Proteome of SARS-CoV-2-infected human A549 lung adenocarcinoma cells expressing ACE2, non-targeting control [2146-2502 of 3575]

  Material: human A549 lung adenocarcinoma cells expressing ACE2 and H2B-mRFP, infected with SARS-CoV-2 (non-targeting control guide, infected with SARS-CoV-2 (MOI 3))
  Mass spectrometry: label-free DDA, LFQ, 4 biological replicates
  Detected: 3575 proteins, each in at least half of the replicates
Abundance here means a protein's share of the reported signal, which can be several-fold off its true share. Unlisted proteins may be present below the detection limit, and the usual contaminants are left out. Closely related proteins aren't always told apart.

Gene	Protein id	Name	Abundance (ppm)
LACTB	P83111	Serine beta-lactamase-like protein LACTB, mitochondrial	52
RFC2	P35250	Replication factor C subunit 2	52
PLOD1	Q02809	Procollagen-lysine,2-oxoglutarate 5-dioxygenase 1	52
ELAC2	Q9BQ52	Zinc phosphodiesterase ELAC protein 2	52
EARS2	Q5JPH6	Nondiscriminating glutamyl-tRNA synthetase EARS2, mitochondrial	52
CTBP1	Q13363	C-terminal-binding protein 1	52
SPCS1	Q9Y6A9	Signal peptidase complex subunit 1	52
C11orf54	Q9H0W9	Ester hydrolase C11orf54	52
RAI14	Q9P0K7	Ankycorbin	52
GEMIN5	Q8TEQ6	Gem-associated protein 5	52
CAPG	P40121	Macrophage-capping protein	51
TM9SF4	Q92544	Transmembrane 9 superfamily member 4	51
LMCD1	Q9NZU5	LIM and cysteine-rich domains protein 1	51
NPC1	O15118	NPC intracellular cholesterol transporter 1	51
CYP2S1	Q96SQ9	Cytochrome P450 2S1	51
RNF2	Q99496	E3 ubiquitin-protein ligase RING2	51
ARRB1	P49407	Beta-arrestin-1	51
EPB41L2	O43491	Band 4.1-like protein 2	51
ARPC4	P59998	Actin-related protein 2/3 complex subunit 4	51
SON	P18583	Protein SON	51
JMJD6	Q6NYC1	Bifunctional arginine demethylase and lysyl-hydroxylase JMJD6	51
PPIH	O43447	Peptidyl-prolyl cis-trans isomerase H	51
C12orf57	Q99622	Protein C10	51
ZFPL1	O95159	Zinc finger protein-like 1	51
NUP37	Q8NFH4	Nucleoporin Nup37	51
DHFR	P00374	Dihydrofolate reductase	51
RAB5A	P20339	Ras-related protein Rab-5A	51
PALS2	Q9NZW5	Protein PALS2	51
TIGAR	Q9NQ88	Fructose-2,6-bisphosphatase TIGAR	51
RBPMS	Q93062	RNA-binding protein with multiple splicing	51
NFU1	Q9UMS0	NFU1 iron-sulfur cluster scaffold homolog, mitochondrial	51
GOLGB1	Q14789	Golgin subfamily B member 1	51
PDCD11	Q14690	Protein RRP5 homolog	51
LCLAT1	Q6UWP7	Lysocardiolipin acyltransferase 1	51
AUP1	Q9Y679	Lipid droplet-regulating VLDL assembly factor AUP1	50
TOLLIP	Q9H0E2	Toll-interacting protein	50
HEATR1	Q9H583	HEAT repeat-containing protein 1	50
COPS7A	Q9UBW8	COP9 signalosome complex subunit 7a	50
GFUS	Q13630	GDP-L-fucose synthase	50
PRC1	O43663	Protein regulator of cytokinesis 1	50
MYDGF	Q969H8	Myeloid-derived growth factor	50
PARVA	Q9NVD7	Alpha-parvin	50
CLGN	O14967	Calmegin	50
DNMT1	P26358	DNA (cytosine-5)-methyltransferase 1	50
DCAF7	P61962	DDB1- and CUL4-associated factor 7	50
SUPT6H	Q7KZ85	Transcription elongation factor SPT6	50
DNAJB12	Q9NXW2	DnaJ homolog subfamily B member 12	50
MRPL28	Q13084	Large ribosomal subunit protein bL28m	50
GOLM1	Q8NBJ4	Golgi membrane protein 1	50
RBBP9	O75884	Serine hydrolase RBBP9	50
UTP15	Q8TED0	U3 small nucleolar RNA-associated protein 15 homolog	50
ERGIC3	Q9Y282	Endoplasmic reticulum-Golgi intermediate compartment protein 3	50
PPHLN1	Q8NEY8	Periphilin-1	50
MRPL39	Q9NYK5	Large ribosomal subunit protein mL39	50
ESF1	Q9H501	ESF1 homolog	50
MRPS23	Q9Y3D9	Small ribosomal subunit protein mS23	50
STX5	Q13190	Syntaxin-5	50
EML4	Q9HC35	Echinoderm microtubule-associated protein-like 4	50
LIG1	P18858	DNA ligase 1	50
COX20	Q5RI15	Cytochrome c oxidase assembly protein COX20, mitochondrial	50
ZNF787	Q6DD87	Zinc finger protein 787	50
NUP88	Q99567	Nuclear pore complex protein Nup88	49
XPO5	Q9HAV4	Exportin-5	49
CYB5R1	Q9UHQ9	NADH-cytochrome b5 reductase 1	49
PDLIM7	Q9NR12	PDZ and LIM domain protein 7	49
RUFY1	Q96T51	RUN and FYVE domain-containing protein 1	49
MSH2	P43246	DNA mismatch repair protein Msh2	49
ABCC4	O15439	ATP-binding cassette sub-family C member 4	49
NUP35	Q8NFH5	Nucleoporin NUP35	49
NUP160	Q12769	Nuclear pore complex protein Nup160	49
LYPLAL1	Q5VWZ2	Lysophospholipase-like protein 1	49
CEBPZ	Q03701	CCAAT/enhancer-binding protein zeta	49
PCLAF	Q15004	PCNA-associated factor	49
IFT27	Q9BW83	Intraflagellar transport protein 27 homolog	49
ATL2	Q8NHH9	Atlastin-2	49
CYP24A1	Q07973	1,25-dihydroxyvitamin D(3) 24-hydroxylase, mitochondrial	49
FKBP5	Q13451	Peptidyl-prolyl cis-trans isomerase FKBP5	49
NHEJ1	Q9H9Q4	Non-homologous end-joining factor 1	49
MRPL13	Q9BYD1	Large ribosomal subunit protein uL13m	49
PXN	P49023	Paxillin	49
EIF4E2	O60573	Eukaryotic translation initiation factor 4E type 2	49
FDFT1	P37268	Squalene synthase	49
CHMP2A	O43633	Charged multivesicular body protein 2a	48
CSNK1A1	P48729	Casein kinase I isoform alpha	48
HPGD	P15428	15-hydroxyprostaglandin dehydrogenase [NAD(+)]	48
IRGQ	Q8WZA9	Immunity-related GTPase family Q protein	48
WDHD1	O75717	WD repeat and HMG-box DNA-binding protein 1	48
IRF3	Q14653	Interferon regulatory factor 3	48
GLB1	P16278	Beta-galactosidase	48
NDRG1	Q92597	Protein NDRG1	48
UBE2R2	Q712K3	Ubiquitin-conjugating enzyme E2 R2	48
DNTTIP2	Q5QJE6	Deoxynucleotidyltransferase terminal-interacting protein 2	48
SNX3	O60493	Sorting nexin-3	48
RRP12	Q5JTH9	RRP12-like protein	48
SH3KBP1	Q96B97	SH3 domain-containing kinase-binding protein 1	48
CLU	P10909	Clusterin	48
ATG3	Q9NT62	Ubiquitin-like-conjugating enzyme ATG3	48
PNPT1	Q8TCS8	Polyribonucleotide nucleotidyltransferase 1, mitochondrial	48
PPP1R7	Q15435	Protein phosphatase 1 regulatory subunit 7	48
PARD6B	Q9BYG5	Partitioning defective 6 homolog beta	48
ACTR1B	P42025	Beta-centractin	48
SWAP70	Q9UH65	Switch-associated protein 70	48
UBAP2	Q5T6F2	Ubiquitin-associated protein 2	48
UNC13D	Q70J99	Protein unc-13 homolog D	48
PSMG1	O95456	Proteasome assembly chaperone 1	48
THOC2	Q8NI27	THO complex subunit 2	48
USP8	P40818	Ubiquitin carboxyl-terminal hydrolase 8	48
CDK2AP1/CDK2AP2	O14519	Cyclin-dependent kinase 2-associated protein 1	47
YARS2	Q9Y2Z4	Tyrosine--tRNA ligase, mitochondrial	47
TOR1A	O14656	Torsin-1A	47
TRIP6	Q15654	Thyroid receptor-interacting protein 6	47
TGOLN2	O43493	Trans-Golgi network integral membrane protein 2	47
NCSTN	Q92542	Nicastrin	47
NHP2	Q9NX24	H/ACA ribonucleoprotein complex subunit 2	47
GPC1	P35052	Glypican-1	47
HSBP1	O75506	Heat shock factor-binding protein 1	47
MRPL38	Q96DV4	Large ribosomal subunit protein mL38	47
CORO7	P57737	Coronin-7	47
ATP6V1D	Q9Y5K8	V-type proton ATPase subunit D	47
CPT2	P23786	Carnitine O-palmitoyltransferase 2, mitochondrial	47
DDAH1	O94760	N(G),N(G)-dimethylarginine dimethylaminohydrolase 1	47
GAA	P10253	Lysosomal alpha-glucosidase	47
MMAB	Q96EY8	Corrinoid adenosyltransferase MMAB	47
OARD1	Q9Y530	ADP-ribose glycohydrolase OARD1	47
BROX	Q5VW32	BRO1 domain-containing protein BROX	47
STK4	Q13043	Serine/threonine-protein kinase 4	47
NUP54	Q7Z3B4	Nucleoporin p54	47
COMMD8	Q9NX08	COMM domain-containing protein 8	47
UBE2S	Q16763	Ubiquitin-conjugating enzyme E2 S	47
HMBS	P08397	Porphobilinogen deaminase	47
FAM114A1	Q8IWE2	Protein NOXP20	47
NUP58	Q9BVL2	Nucleoporin p58/p45	47
EFL1	Q7Z2Z2	Elongation factor-like GTPase 1	47
ZNF185	O15231	Zinc finger protein 185	47
POLD2	P49005	DNA polymerase delta subunit 2	46
ARFGAP1	Q8N6T3	ADP-ribosylation factor GTPase-activating protein 1	46
CPSF2	Q9P2I0	Cleavage and polyadenylation specificity factor subunit 2	46
NOC3L	Q8WTT2	Nucleolar complex protein 3 homolog	46
ABCC3	O15438	ATP-binding cassette sub-family C member 3	46
NEDD4	P46934	E3 ubiquitin-protein ligase NEDD4	46
TSNAX	Q99598	Translin-associated protein X	46
POP1	Q99575	Ribonucleases P/MRP protein subunit POP1	46
NCOA5	Q9HCD5	Nuclear receptor coactivator 5	46
GOPC	Q9HD26	Golgi-associated PDZ and coiled-coil motif-containing protein	46
PBDC1	Q9BVG4	Protein PBDC1	46
GINS3	Q9BRX5	DNA replication complex GINS protein PSF3	46
TSPAN6	O43657	Tetraspanin-6	46
SAAL1	Q96ER3	Protein SAAL1	46
SLC1A4	P43007	Neutral amino acid transporter A	46
RAVER1	Q8IY67	Ribonucleoprotein PTB-binding 1	46
EMG1	Q92979	Ribosomal RNA small subunit methyltransferase NEP1	46
POLR1G	O15446	DNA-directed RNA polymerase I subunit RPA34	46
ARIH1	Q9Y4X5	E3 ubiquitin-protein ligase ARIH1	46
UBE2Q1	Q7Z7E8	Ubiquitin-conjugating enzyme E2 Q1	46
CCNT1	O60563	Cyclin-T1	46
CPNE1	Q99829	Copine-1	46
ERVK3-1	B3KNS4	Endogenous retrovirus group K3 member 1	46
PRKACA	P17612	cAMP-dependent protein kinase catalytic subunit alpha	46
PRIM1	P49642	DNA primase small subunit	46
POLA2	Q14181	DNA polymerase alpha subunit B	46
MEAK7	Q6P9B6	MTOR-associated protein MEAK7	46
HKDC1	Q2TB90	Hexokinase HKDC1	46
STRN	O43815	Striatin	46
TNFAIP2	Q03169	Tumor necrosis factor alpha-induced protein 2	46
PTP4A1	Q93096	Protein tyrosine phosphatase type IVA 1	46
THOC7	Q6I9Y2	THO complex subunit 7	46
WASHC2C/WASHC2A	Q9Y4E1	WASH complex subunit 2C	46
UTP18	Q9Y5J1	U3 small nucleolar RNA-associated protein 18 homolog	46
RRS1	Q15050	Ribosome biogenesis regulatory protein homolog	46
COMMD3	Q9UBI1	COMM domain-containing protein 3	46
POLR1C	O15160	DNA-directed RNA polymerases I and III subunit RPAC1	45
FTO	Q9C0B1	Alpha-ketoglutarate-dependent dioxygenase FTO	45
MPDU1	O75352	Mannose-P-dolichol utilization defect 1 protein	45
WNK1	Q9H4A3	Serine/threonine-protein kinase WNK1	45
CBFB	Q13951	Core-binding factor subunit beta	45
NIT1	Q86X76	Deaminated glutathione amidase	45
AKT1S1	Q96B36	Proline-rich AKT1 substrate 1	45
PARP4	Q9UKK3	Protein mono-ADP-ribosyltransferase PARP4	45
WDR82	Q6UXN9	WD repeat-containing protein 82	45
MRPL3	P09001	Large ribosomal subunit protein uL3m	45
CD46	P15529	Membrane cofactor protein	45
MPHOSPH6	Q99547	M-phase phosphoprotein 6	45
SLC16A1	P53985	Monocarboxylate transporter 1	45
RRP1B	Q14684	Ribosomal RNA processing protein 1 homolog B	45
PRKAA1	Q13131	5'-AMP-activated protein kinase catalytic subunit alpha-1	45
ATXN2	Q99700	Ataxin-2	45
NRBP1	Q9UHY1	Nuclear receptor-binding protein	45
UBE2C	O00762	Ubiquitin-conjugating enzyme E2 C	45
CA8	P35219	Carbonic anhydrase-related protein	45
GTF2F2	P13984	General transcription factor IIF subunit 2	45
SCAF11	Q99590	Protein SCAF11	45
PRMT3	O60678	Protein arginine N-methyltransferase 3	45
MRPL44	Q9H9J2	Large ribosomal subunit protein mL44	44
HIBCH	Q6NVY1	3-hydroxyisobutyryl-CoA hydrolase, mitochondrial	44
XAB2	Q9HCS7	Pre-mRNA-splicing factor SYF1	44
PPP4C	P60510	Serine/threonine-protein phosphatase 4 catalytic subunit	44
CD151	P48509	CD151 antigen	44
POLR2A	P24928	DNA-directed RNA polymerase II subunit RPB1	44
CRLF3	Q8IUI8	Cytokine receptor-like factor 3	44
LRSAM1	Q6UWE0	E3 ubiquitin-protein ligase LRSAM1	44
GTF2E2	P29084	Transcription initiation factor IIE subunit beta	44
BCL2L13	Q9BXK5	Bcl-2-like protein 13	44
NOB1	Q9ULX3	RNA-binding protein NOB1	44
TMEM165	Q9HC07	Putative divalent cation/proton antiporter TMEM165	44
MRPS35	P82673	Small ribosomal subunit protein mS35	44
STXBP2	Q15833	Syntaxin-binding protein 2	44
STXBP3	O00186	Syntaxin-binding protein 3	44
MRPL50	Q8N5N7	Large ribosomal subunit protein mL50	44
DMAC1	Q96GE9	Distal membrane-arm assembly complex protein 1	44
SLC30A1	Q9Y6M5	Proton-coupled zinc antiporter SLC30A1	44
GMPPB	Q9Y5P6	Mannose-1-phosphate guanylyltransferase catalytic subunit beta	44
PRKAB1	Q9Y478	5'-AMP-activated protein kinase subunit beta-1	44
TAX1BP1	Q86VP1	Tax1-binding protein 1	44
SEC63	Q9UGP8	Translocation protein SEC63 homolog	44
CUL1	Q13616	Cullin-1	44
MAPRE2	Q15555	Microtubule-associated protein RP/EB family member 2	44
CLPP	Q16740	ATP-dependent Clp protease proteolytic subunit, mitochondrial	44
EXOSC7	Q15024	Exosome complex component RRP42	44
EMC2	Q15006	ER membrane protein complex subunit 2	44
BMS1	Q14692	Ribosome biogenesis protein BMS1 homolog	44
TMEM214	Q6NUQ4	Transmembrane protein 214	44
SMARCE1	Q969G3	SWI/SNF-related matrix-associated actin-dependent regulator of chromatin subfamily E member 1	44
MINPP1	Q9UNW1	Multiple inositol polyphosphate phosphatase 1	44
WASL	O00401	Actin nucleation-promoting factor WASL	44
SEPHS1	P49903	Selenide, water dikinase 1	44
ILKAP	Q9H0C8	Integrin-linked kinase-associated serine/threonine phosphatase 2C	44
FAM169A	Q9Y6X4	Soluble lamin-associated protein of 75 kDa	43
PELP1	Q8IZL8	Proline-, glutamic acid- and leucine-rich protein 1	43
KIFBP	Q96EK5	KIF-binding protein	43
HEXA	P06865	Beta-hexosaminidase subunit alpha	43
SIGMAR1	Q99720	Sigma non-opioid intracellular receptor 1	43
PPP2R5E	Q16537	Serine/threonine-protein phosphatase 2A 56 kDa regulatory subunit epsilon isoform	43
NDUFB1	O75438	NADH dehydrogenase [ubiquinone] 1 beta subcomplex subunit 1	43
ASH2L	Q9UBL3	Set1/Ash2 histone methyltransferase complex subunit ASH2	43
ACOX1	Q15067	Peroxisomal acyl-coenzyme A oxidase 1	43
RBM27	Q9P2N5	RNA-binding protein 27	43
DFFA	O00273	DNA fragmentation factor subunit alpha	43
EIF2B2	P49770	Translation initiation factor eIF2B subunit beta	43
TSEN34	Q9BSV6	tRNA-splicing endonuclease subunit Sen34	43
MRPL49	Q13405	Large ribosomal subunit protein mL49	43
CPSF1	Q10570	Cleavage and polyadenylation specificity factor subunit 1	43
COMMD4	Q9H0A8	COMM domain-containing protein 4	43
MRPS25	P82663	Small ribosomal subunit protein mS25	43
TUBGCP2	Q9BSJ2	Gamma-tubulin complex component 2	43
FERMT2	Q96AC1	Fermitin family homolog 2	43
LIMD1	Q9UGP4	LIM domain-containing protein 1	43
YTHDC1	Q96MU7	YTH domain-containing protein 1	43
STRN3	Q13033	Striatin-3	43
WDR18	Q9BV38	WD repeat-containing protein 18	43
SNX9	Q9Y5X1	Sorting nexin-9	43
DCTD	P32321	Deoxycytidylate deaminase	43
OGA	O60502	Protein O-GlcNAcase	43
LLPH	Q9BRT6	Protein LLP homolog	43
NOL7	Q9UMY1	U3 small nucleolar RNA-associated protein NOL7	43
SMARCD2	Q92925	SWI/SNF-related matrix-associated actin-dependent regulator of chromatin subfamily D member 2	43
NUP153	P49790	Nuclear pore complex protein Nup153	43
BICC1	Q9H694	Protein bicaudal C homolog 1	43
ARL2	P36404	ADP-ribosylation factor-like protein 2	43
AFG3L2	Q9Y4W6	Mitochondrial inner membrane m-AAA protease component AFG3L2	43
B4GALT4	O60513	Beta-1,4-galactosyltransferase 4	42
NUMB	P49757	Protein numb homolog	42
SIRT5	Q9NXA8	NAD-dependent protein deacylase sirtuin-5, mitochondrial	42
WDR36	Q8NI36	WD repeat-containing protein 36	42
SPC24	Q8NBT2	Kinetochore protein Spc24	42
MLPH	Q9BV36	Melanophilin	42
DNAJC2	Q99543	DnaJ homolog subfamily C member 2	42
PPIL3	Q9H2H8	Peptidyl-prolyl cis-trans isomerase-like 3	42
CHTOP	Q9Y3Y2	Chromatin target of PRMT1 protein	42
NMD3	Q96D46	60S ribosomal export protein NMD3	42
SURF1	Q15526	Surfeit locus protein 1	42
GOLIM4	O00461	Golgi integral membrane protein 4	42
TIMMDC1	Q9NPL8	Complex I assembly factor TIMMDC1, mitochondrial	42
PLD3	Q8IV08	5'-3' exonuclease PLD3	42
DHX30	Q7L2E3	ATP-dependent RNA helicase DHX30	42
SH3GLB1	Q9Y371	Endophilin-B1	42
GAPVD1	Q14C86	GTPase-activating protein and VPS9 domain-containing protein 1	42
ZC3H14	Q6PJT7	Zinc finger CCCH domain-containing protein 14	42
ADD1	P35611	Alpha-adducin	42
FMNL1	O95466	Formin-like protein 1	42
NFKB2	Q00653	Nuclear factor NF-kappa-B p100 subunit	42
SEPTIN10	Q9P0V9	Septin-10	42
ATP6AP2	O75787	Renin receptor	42
POLR1D	P0DPB6	DNA-directed RNA polymerases I and III subunit RPAC2	42
RPP30	P78346	Ribonuclease P protein subunit p30	42
GSK3B	P49841	Glycogen synthase kinase-3 beta	42
TRRAP	Q9Y4A5	Transformation/transcription domain-associated protein	42
KPNA1	P52294	Importin subunit alpha-5	42
GMDS	O60547	GDP-mannose 4,6 dehydratase	42
DHX36	Q9H2U1	ATP-dependent DNA/RNA helicase DHX36	42
DCPS	Q96C86	m7GpppX diphosphatase	42
SH2D4A	Q9H788	SH2 domain-containing protein 4A	42
MEPCE	Q7L2J0	7SK snRNA methylphosphate capping enzyme	42
TFCP2	Q12800	Alpha-globin transcription factor CP2	42
SMARCA1	P28370	SWI/SNF-related matrix-associated actin-dependent regulator of chromatin subfamily A member 1	42
IK	Q13123	Protein Red	42
HDDC3	Q8N4P3	Guanosine-3',5'-bis(diphosphate) 3'-pyrophosphohydrolase MESH1	42
ZPR1	O75312	Zinc finger protein ZPR1	41
GMPPA	Q96IJ6	Mannose-1-phosphate guanylyltransferase regulatory subunit alpha	41
POLRMT	O00411	DNA-directed RNA polymerase, mitochondrial	41
ITGA2	P17301	Integrin alpha-2	41
ATP5MJ	P56378	ATP synthase F(0) complex subunit j, mitochondrial	41
ITGA6	P23229	Integrin alpha-6	41
MRPL16	Q9NX20	Large ribosomal subunit protein uL16m	41
RRP7A	Q9Y3A4	Ribosomal RNA-processing protein 7 homolog A	41
UTP4	Q969X6	U3 small nucleolar RNA-associated protein 4 homolog	41
MAP1LC3B/MAP1LC3B2/MAP1LC3A	Q9GZQ8	Microtubule-associated protein 1 light chain 3 beta	41
CD38	P28907	ADP-ribosyl cyclase/cyclic ADP-ribose hydrolase 1	41
TERF2IP	Q9NYB0	Telomeric repeat-binding factor 2-interacting protein 1	41
CASP7	P55210	Caspase-7	41
MGME1	Q9BQP7	Mitochondrial genome maintenance exonuclease 1	41
MRPS18A	Q9NVS2	Large ribosomal subunit protein mL66	41
SIPA1L3	O60292	Signal-induced proliferation-associated 1-like protein 3	41
MIA3	Q5JRA6	Transport and Golgi organization protein 1 homolog	41
HGFAC	Q04756	Hepatocyte growth factor activator serine protease	41
RBM26	Q5T8P6	RNA-binding protein 26	41
NEDD4L	Q96PU5	E3 ubiquitin-protein ligase NEDD4-like	41
HIP1	O00291	Huntingtin-interacting protein 1	41
ARFIP2	P53365	Arfaptin-2	41
TFB2M	Q9H5Q4	Dimethyladenosine transferase 2, mitochondrial	41
EXOSC4	Q9NPD3	Exosome complex component RRP41	41
AAAS	Q9NRG9	Aladin	41
LGALS3BP	Q08380	Galectin-3-binding protein	41
MRPL14	Q6P1L8	Large ribosomal subunit protein uL14m	41
GALNT7	Q86SF2	N-acetylgalactosaminyltransferase 7	40
TBC1D5	Q92609	TBC1 domain family member 5	40
EXOSC2	Q13868	Exosome complex component RRP4	40
CSTF3	Q12996	Cleavage stimulation factor subunit 3	40
CEP55	Q53EZ4	Centrosomal protein of 55 kDa	40
LIMCH1	Q9UPQ0	LIM and calponin homology domains-containing protein 1	40
SDHC	Q99643	Succinate dehydrogenase cytochrome b560 subunit, mitochondrial	40
SLC4A1AP	Q9BWU0	Kanadaptin	40
DNAJC3	Q13217	DnaJ homolog subfamily C member 3	40
SSU72	Q9NP77	RNA polymerase II subunit A C-terminal domain phosphatase SSU72	40
CWC15	Q9P013	Spliceosome-associated protein CWC15 homolog	40
RAB32	Q13637	Ras-related protein Rab-32	40
MRPL58	Q14197	Large ribosomal subunit protein mL62	40
NPEPL1	Q8NDH3	Probable aminopeptidase NPEPL1	40
GATAD2B	Q8WXI9	Transcriptional repressor p66-beta	40
EPS15L1	Q9UBC2	Epidermal growth factor receptor substrate 15-like 1	40
DDX47	Q9H0S4	Probable ATP-dependent RNA helicase DDX47	40
MTPAP	Q9NVV4	Poly(A) RNA polymerase, mitochondrial	40
PPM1B	O75688	Protein phosphatase 1B	40
DUSP23	Q9BVJ7	Dual specificity protein phosphatase 23	40
SPAG7	O75391	Sperm-associated antigen 7	40
EXOSC6	Q5RKV6	Exosome complex component MTR3	40
F11R	Q9Y624	Junctional adhesion molecule A	40
ABLIM1	O14639	Actin-binding LIM protein 1	40
HSPA4L	O95757	Heat shock 70 kDa protein 4L	40
MRPL17	Q9NRX2	Large ribosomal subunit protein bL17m	40
NUDT2	P50583	Bis(5'-nucleosyl)-tetraphosphatase [asymmetrical]	40
TMEM245	Q9H330	Transmembrane protein 245	40
NOC4L	Q9BVI4	Nucleolar complex protein 4 homolog	40
TMTC3	Q6ZXV5	Protein O-mannosyl-transferase TMTC3	40
GPKOW	Q92917	G-patch domain and KOW motifs-containing protein	40
MAIP1	Q8WWC4	m-AAA protease-interacting protein 1, mitochondrial	40
SORBS3	O60504	Vinexin	40
MIA2	Q96PC5	Melanoma inhibitory activity protein 2	40